Phldb2 – PH domain-containing protein in Cavia porcellus

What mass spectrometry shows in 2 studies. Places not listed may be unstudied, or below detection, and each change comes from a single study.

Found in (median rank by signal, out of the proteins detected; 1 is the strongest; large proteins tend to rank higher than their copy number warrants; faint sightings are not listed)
choroid: #2700 of 6700 (1 study)

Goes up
aortic constriction plus isoproterenol heart failure vs sham control — left ventricle free wall of guinea pig hearts — 1.3-fold (n=4)

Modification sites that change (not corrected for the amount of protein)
S100 phosphorylation (XP_023420635.1): aortic constriction plus isoproterenol heart failure vs sham control — left ventricle free wall of guinea pig hearts — 1.3-fold higher (n=4)
S477 phosphorylation (XP_023421976.1): SB p38 inhibitor treatment vs no inhibitor, both in aortic constriction plus isoproterenol heart failure — left ventricle free wall of guinea pig hearts — 1.4-fold lower (n=4)